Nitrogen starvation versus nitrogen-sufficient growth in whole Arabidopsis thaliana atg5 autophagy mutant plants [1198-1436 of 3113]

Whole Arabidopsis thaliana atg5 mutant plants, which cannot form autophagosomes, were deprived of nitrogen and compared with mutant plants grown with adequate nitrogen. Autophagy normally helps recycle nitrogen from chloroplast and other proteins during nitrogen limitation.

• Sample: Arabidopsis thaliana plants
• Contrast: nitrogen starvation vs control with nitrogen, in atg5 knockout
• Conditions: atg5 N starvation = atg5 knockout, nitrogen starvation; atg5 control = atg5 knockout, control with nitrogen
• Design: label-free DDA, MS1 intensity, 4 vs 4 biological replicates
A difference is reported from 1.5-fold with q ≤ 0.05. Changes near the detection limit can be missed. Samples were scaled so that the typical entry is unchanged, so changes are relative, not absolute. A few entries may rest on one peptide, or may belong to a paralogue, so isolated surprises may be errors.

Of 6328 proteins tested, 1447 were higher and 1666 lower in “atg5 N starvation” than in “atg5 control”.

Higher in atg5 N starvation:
gene,protein,fold
At3g13560,"Glucan endo-1,3-beta-glucosidase 4",2.6-fold
PNC2,Peroxisomal adenine nucleotide carrier 2,2.6-fold
BI-1,Bax inhibitor 1,2.6-fold
At2g16790,Gluconokinase,2.6-fold
At5g65910,BSD domain-containing protein,2.6-fold
XTH24,Xyloglucan endotransglucosylase/hydrolase protein 24,2.6-fold
UBC14,Ubiquitin-conjugating enzyme E2 14,2.6-fold
At4g03020,Transducin family protein,2.6-fold
At3g15290,(thale cress) hypothetical protein,2.6-fold
At5g18200,ADP-glucose phosphorylase,2.6-fold
OPR2,12-oxophytodienoate reductase 2,2.6-fold
OFUT24,O-fucosyltransferase 24,2.6-fold
ISA3,"Isoamylase 3, chloroplastic",2.6-fold
CXE2,Probable carboxylesterase 2,2.6-fold
CAND7,Protein CANDIDATE G-PROTEIN COUPLED RECEPTOR 7,2.6-fold
At4g13860,RNA-binding (RRM/RBD/RNP motifs) family protein,2.6-fold
At2g38710,Uncharacterized protein At2g38710,2.6-fold
PERK1,Proline-rich receptor-like protein kinase PERK1,2.6-fold
VIP1,Inositol hexakisphosphate and diphosphoinositol-pentakisphosphate kinase VIP1,2.6-fold
TFCE,Tubulin-folding cofactor E,2.6-fold
UGT79B2,UDP-glycosyltransferase 79B2,2.6-fold
SRF7,Protein STRUBBELIG-RECEPTOR FAMILY 7,2.6-fold
MIK2,MDIS1-interacting receptor like kinase 2,2.5-fold
UGT84A4,UDP-glycosyltransferase 84A4,2.5-fold
GMT1,Glycosylinositol phosphorylceramide mannosyl transferase 1,2.5-fold
LEA7,Late embryogenesis abundant protein 7,2.5-fold
PME17,Probable pectinesterase/pectinesterase inhibitor 17,2.5-fold
AHP1,Histidine-containing phosphotransfer protein 1,2.5-fold
At3g03610,(thale cress) hypothetical protein,2.5-fold
AIR12,Auxin-induced in root cultures protein 12,2.5-fold
CYCLASE1,Cyclase-like protein 1,2.5-fold
PME3,Pectinesterase/pectinesterase inhibitor 3,2.5-fold
At5g16730,"WEB family protein At5g16730, chloroplastic",2.5-fold
STT3A,Dolichyl-diphosphooligosaccharide--protein glycosyltransferase subunit STT3A,2.5-fold
GEM,GLABRA2 expression modulator,2.5-fold
At5g67490,Succinate dehydrogenase assembly factor 4,2.5-fold
PAP17,Purple acid phosphatase 17,2.5-fold
PYD1,"Dihydropyrimidine dehydrogenase (NADP(+)), chloroplastic",2.5-fold
GSTF6,Glutathione S-transferase F6,2.5-fold
CDC48E,Cell division control protein 48 homolog E,2.5-fold
PCAP2,Plasma membrane-associated cation-binding protein 2,2.5-fold
ERD7,"Protein EARLY-RESPONSIVE TO DEHYDRATION 7, chloroplastic",2.5-fold
At2g24280,Alpha/beta-Hydrolases superfamily protein,2.5-fold
NATA1,L-ornithine N5-acetyltransferase NATA1,2.5-fold
CCD8,"Carotenoid cleavage dioxygenase 8, chloroplastic",2.5-fold
PYD2,Dihydropyrimidinase,2.5-fold
PGM,Phosphoglycerate mutase-like protein,2.5-fold
At1g20760,Arabidopsis thaliana EH domain containing protein 1,2.5-fold
TPS30,Terpenoid synthase 30,2.4-fold
ECH,Golgi apparatus membrane protein-like protein ECHIDNA,2.4-fold
RAD52-1,"DNA repair RAD52-like protein 1, mitochondrial",2.4-fold
GTE4,Transcription factor GTE4,2.4-fold
DHNAT1,"1,4-dihydroxy-2-naphthoyl-CoA thioesterase 1",2.4-fold
COG7,Conserved oligomeric Golgi complex subunit 7,2.4-fold
PUB41,U-box domain-containing protein 41,2.4-fold
At4g39680,SAP domain-containing protein,2.4-fold
BCB,Blue copper protein,2.4-fold
At3g05190,Branched-chain-amino-acid aminotransferase-like protein 1,2.4-fold
AT3G19780.1,,2.4-fold
At2g23540,GDSL esterase/lipase At2g23540,2.4-fold
UBP8,Ubiquitin carboxyl-terminal hydrolase 8,2.4-fold
At4g16800,"Probable enoyl-CoA hydratase 2, mitochondrial",2.4-fold
At5g63010,Diphthine methyltransferase,2.4-fold
PTST,"Protein PTST homolog 3, chloroplastic",2.4-fold
KIN14A,Kinesin-like protein KIN-14A,2.4-fold
EZA1,Histone-lysine N-methyltransferase EZA1,2.4-fold
At4g36945,PI-PLC X domain-containing protein At5g67130,2.4-fold
At1g22440,Alcohol dehydrogenase-like 2,2.4-fold
At1g09480,NAD(P)-binding Rossmann-fold superfamily protein,2.4-fold
At1g78550,2-oxoglutarate (2OG) and Fe(II)-dependent oxygenase superfamily protein,2.4-fold
CINV2,Alkaline/neutral invertase CINV2,2.4-fold
At4g01897,At4g01897,2.4-fold
LCB1,Long chain base biosynthesis protein 1,2.4-fold
MLO2,MLO-like protein 2,2.4-fold
At5g23510,Uncharacterized protein,2.4-fold
PRA1B4,PRA1 family protein B4,2.4-fold
At3g26450,"Major latex protein, putative",2.4-fold
LACS7,"Long chain acyl-CoA synthetase 7, peroxisomal",2.4-fold
TCP8,Transcription factor TCP8,2.4-fold
At3g26100,RCC1-like domain-containing protein,2.4-fold
At3g05500,REF/SRPP-like protein At3g05500,2.4-fold
At5g45160,Protein ROOT HAIR DEFECTIVE 3 homolog 2,2.4-fold
At3g47040,Glycosyl hydrolase family protein,2.4-fold
GGT3,Glutathione hydrolase 3,2.4-fold
PNC1,Peroxisomal adenine nucleotide carrier 1,2.4-fold
VEP1,"3-oxo-Delta(4,5)-steroid 5-beta-reductase",2.4-fold
At1g07645,desiccation-induced 1VOC superfamily protein,2.4-fold
At5g16120,Serine aminopeptidase S33 domain-containing protein,2.4-fold
At3g51350,Eukaryotic aspartyl protease family protein,2.4-fold
AT4G14000.1,,2.4-fold
SSL12,Protein STRICTOSIDINE SYNTHASE-LIKE 12,2.4-fold
GNA1,Glucosamine 6-phosphate N-acetyltransferase,2.4-fold
D2HGDH,"D-2-hydroxyglutarate dehydrogenase, mitochondrial",2.4-fold
At1g33030,O-methyltransferase family protein,2.4-fold
UGT89B1,Flavonol 3-O-glucosyltransferase UGT89B1,2.4-fold
CHI-B,Basic endochitinase B,2.3-fold
PCBER1,Phenylcoumaran benzylic ether reductase 1,2.3-fold
PRN2,Pirin-like protein 2,2.3-fold
FER2,"Ferritin-2, chloroplastic",2.3-fold
FIP1,GEM-like protein 1,2.3-fold
SDR3a,Short-chain dehydrogenase reductase 3a,2.3-fold
MDAR3,Monodehydroascorbate reductase 3,2.3-fold
PUX11,Plant UBX domain-containing protein 11,2.3-fold
CAD5,Cinnamyl alcohol dehydrogenase 5,2.3-fold
XRN4,5'-3' exoribonuclease 4,2.3-fold
UGT73C5,UDP-glycosyltransferase 73C5,2.3-fold
CSD1,Superoxide dismutase [Cu-Zn] 1,2.3-fold
At1g69680,(thale cress) hypothetical protein,2.3-fold
DIN4,"2-oxoisovalerate dehydrogenase subunit beta 2, mitochondrial",2.3-fold
BZIP18,bZIP transcription factor 18,2.3-fold
NRS/ER,"Bifunctional dTDP-4-dehydrorhamnose 3,5-epimerase/dTDP-4-dehydrorhamnose reductase",2.3-fold
At1g44820,At1g44820,2.3-fold
ALEU,Thiol protease aleurain,2.3-fold
At1g56660,Uncharacterized protein,2.3-fold
THAS1,Thalianol synthase 1,2.3-fold
At1g53440,Probable LRR receptor-like serine/threonine-protein kinase At1g53440,2.3-fold
AT5G47860.1,,2.3-fold
At4g30100,P-loop containing nucleoside triphosphate hydrolases superfamily protein,2.3-fold
At5g10830,(thale cress) hypothetical protein,2.3-fold
MT3,Metallothionein-like protein 3,2.3-fold

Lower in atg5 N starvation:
gene_name,description,fold
rps15,Small ribosomal subunit protein uS15c,4.1-fold
RBP47C',Polyadenylate-binding protein RBP47C',4.1-fold
HEI10,E3 ubiquitin-protein ligase CCNB1IP1 homolog,4.1-fold
AGAL2,Alpha-galactosidase 2,4.1-fold
BGLU44,Beta-glucosidase 44,4.1-fold
AOR,"NADPH-dependent alkenal/one oxidoreductase, chloroplastic",4.1-fold
At4g30490,AFG1-like ATPase family protein,4.1-fold
AT5G62720.1,,4.1-fold
At2g41950,At2g41950/T6D20.26,4.1-fold
At4g32260,PIGMENT DEFECTIVE 334,4.1-fold
RPL1,Large ribosomal subunit protein uL1c,4.1-fold
rps7-A,Small ribosomal subunit protein uS7cz/uS7cy,4.1-fold
NIFU1,"NifU-like protein 1, chloroplastic",4.1-fold
SBT4.12,Subtilisin-like protease SBT4.12,4.1-fold
HDT2,Histone deacetylase HDT2,4.1-fold
rpl2-A,Large ribosomal subunit protein uL2cz/uL2cy,4-fold
At3g08030,Uncharacterized protein At3g08030,4-fold
AT1G19740.1,Lon domain-containing protein 1,4-fold
OVA4,"Tryptophan--tRNA ligase, chloroplastic/mitochondrial",4-fold
B'BETA,Serine/threonine protein phosphatase 2A 57 kDa regulatory subunit B' beta isoform,4-fold
rps12-A,Small ribosomal subunit protein uS12cz/uS12cy,4-fold
At5g63100,S-adenosyl-L-methionine-dependent methyltransferases superfamily protein,4-fold
At4g24340,At4g24340,4-fold
UROS,"Uroporphyrinogen-III synthase, chloroplastic",4-fold
At1g76280,Pentatricopeptide repeat-containing protein At1g76280,3.9-fold
matK,Maturase K,3.9-fold
At3g47110,Putative receptor-like protein kinase At3g47110,3.9-fold
At1g52510,(thale cress) hypothetical protein,3.9-fold
RFC4,Replication factor C subunit 4,3.9-fold
PGR5,"Protein PROTON GRADIENT REGULATION 5, chloroplastic",3.9-fold
NAA15,N-terminal acetyltransferase A complex auxiliary subunit NAA15,3.9-fold
GUN4,"Tetrapyrrole-binding protein, chloroplastic",3.9-fold
At5g14910,AT5g14910/F2G14_30,3.9-fold
At5g48680,At5g48680,3.9-fold
At4g18810,NAD(P)-binding Rossmann-fold superfamily protein,3.9-fold
At3g62530,Uncharacterized protein At3g62530,3.9-fold
AZI1,pEARLI1-like lipid transfer protein 1,3.9-fold
NIR1,"Ferredoxin--nitrite reductase, chloroplastic",3.9-fold
HSP90-5,"Heat shock protein 90-5, chloroplastic",3.9-fold
At2g22400,Uncharacterized protein At2g22400,3.9-fold
CFM3B,"CRM-domain containing factor CFM3B, chloroplastic",3.8-fold
LEC,Lectin-like protein LEC,3.8-fold
RFC1,Replication factor C subunit 1,3.8-fold
RPL6,Large ribosomal subunit protein uL6c,3.8-fold
RRP6L2,Protein RRP6-like 2,3.8-fold
AT1G66410.1,"calmodulin 4, CALMODULIN 4",3.8-fold
MTERF4,"Transcription termination factor MTERF4, chloroplastic",3.8-fold
TIP2-1,Aquaporin TIP2-1,3.8-fold
RPL24,Large ribosomal subunit protein uL24c,3.8-fold
AT1G48620.1,high mobility group A5,3.8-fold
RH22,DEAD-box ATP-dependent RNA helicase 22,3.8-fold
WHY1,"Single-stranded DNA-binding protein WHY1, chloroplastic",3.8-fold
RPS31,Small ribosomal subunit protein bTHXc,3.8-fold
PRA1F2,PRA1 family protein F2,3.8-fold
PATROL1,Protein unc-13 homolog,3.8-fold
FMT,Clustered mitochondria protein,3.7-fold
At3g29185,BIOGENESIS FACTOR REQUIRED FOR ATP SYNTHASE 1,3.7-fold
At1g72340,Translation initiation factor eIF2B subunit alpha,3.7-fold
RPL31,Large ribosomal subunit protein bL31c,3.7-fold
rps18,Small ribosomal subunit protein bS18c,3.7-fold
PSBT,"Photosystem II 5 kDa protein, chloroplastic",3.7-fold
OBGL,"GTP-binding protein OBGC, chloroplastic",3.7-fold
ASN2,Asparagine synthetase [glutamine-hydrolyzing] 2,3.7-fold
LSMT-L,"[Fructose-bisphosphate aldolase]-lysine N-methyltransferase, chloroplastic",3.7-fold
DAPB3,"Dihydrodipicolinate reductase-like protein CRR1, chloroplastic",3.7-fold
AT4G00800.1,vacuolar protein sorting 8,3.7-fold
FKBP53,Peptidyl-prolyl cis-trans isomerase FKBP53,3.7-fold
At5g13200,GEM-like protein 5,3.7-fold
GLT1,"Glutamate synthase 1 [NADH], chloroplastic",3.7-fold
At1g30820,CTP synthase 1,3.7-fold
At3g49140,Uncharacterized protein At3g49140,3.7-fold
petA,Cytochrome f,3.7-fold
PGIP1,Polygalacturonase inhibitor 1,3.7-fold
CHR24,Protein CHROMATIN REMODELING 24,3.7-fold
At1g20770,Vacuolar ATPase assembly protein VMA22,3.7-fold
At1g24610,(thale cress) hypothetical protein,3.6-fold
RPL10,Large ribosomal subunit protein uL10c,3.6-fold
At3g08740,Elongation factor P (EF-P) family protein,3.6-fold
AT3G59820.2,leucine zipper-EF-hand-containing transmembrane protein 1,3.6-fold
GLB3,Two-on-two hemoglobin-3,3.6-fold
STA1,Protein STABILIZED1,3.6-fold
RPL27,Large ribosomal subunit protein bL27c,3.6-fold
At5g43745,Putative ion channel POLLUX-like 2,3.6-fold
NIA2,Nitrate reductase [NADH] 2,3.6-fold
At2g10940,At2g10940/F15K19.1,3.6-fold
CSLE1,Cellulose synthase-like protein E1,3.6-fold
CPN60B2,"Chaperonin 60 subunit beta 2, chloroplastic",3.6-fold
APG,GDSL esterase/lipase APG,3.6-fold
ICR3,Interactor of constitutive active ROPs 3,3.6-fold
DTX16,Protein DETOXIFICATION 16,3.6-fold
SMC3,Structural maintenance of chromosomes protein 3,3.6-fold
UBP1C,Oligouridylate-binding protein 1C,3.6-fold
At5g53850,Probable bifunctional methylthioribulose-1-phosphate dehydratase/enolase-phosphatase E1,3.6-fold
DXR,"1-deoxy-D-xylulose 5-phosphate reductoisomerase, chloroplastic",3.5-fold
At1g24360,"3-oxoacyl-[acyl-carrier-protein] reductase, chloroplastic",3.5-fold
rpl36,Large ribosomal subunit protein bL36c,3.5-fold
RS31,Serine/arginine-rich splicing factor RS31,3.5-fold
DELTA-OAT,"Ornithine aminotransferase, mitochondrial",3.5-fold
ATS1,"Glycerol-3-phosphate acyltransferase, chloroplastic",3.5-fold
At5g51880,Fe2OG dioxygenase domain-containing protein,3.5-fold
HTD1,Protein HEAT STRESS TOLERANT DWD 1,3.5-fold
IF3-2,"Translation initiation factor IF3-2, chloroplastic",3.5-fold
At5g57120,Srp40 C-terminal domain-containing protein,3.5-fold
GFT1,GDP-fucose transporter 1,3.5-fold
DRT112,"Plastocyanin major isoform, chloroplastic",3.5-fold
TGG2,Myrosinase 2,3.5-fold
HISN1A,"ATP phosphoribosyltransferase 1, chloroplastic",3.5-fold
GLN2,"Glutamine synthetase, chloroplastic/mitochondrial",3.5-fold
CPN10-1,"10 kDa chaperonin 1, chloroplastic",3.5-fold
At3g46100,"Histidine--tRNA ligase, chloroplastic/mitochondrial",3.5-fold
At4g22000,(thale cress) hypothetical protein,3.5-fold
E1-BETA-2,"Pyruvate dehydrogenase E1 component subunit beta-3, chloroplastic",3.5-fold
ISPH,"4-hydroxy-3-methylbut-2-enyl diphosphate reductase, chloroplastic",3.4-fold
PER69,Peroxidase 69,3.4-fold
At1g80030,DNA J protein A7,3.4-fold
LPA3,Protein LPA3,3.4-fold
ACR11,ACT domain-containing protein ACR11,3.4-fold
EIF4B1,Eukaryotic translation initiation factor 4B1,3.4-fold
At4g27340,tRNA (guanine(37)-N(1))-methyltransferase 2,3.4-fold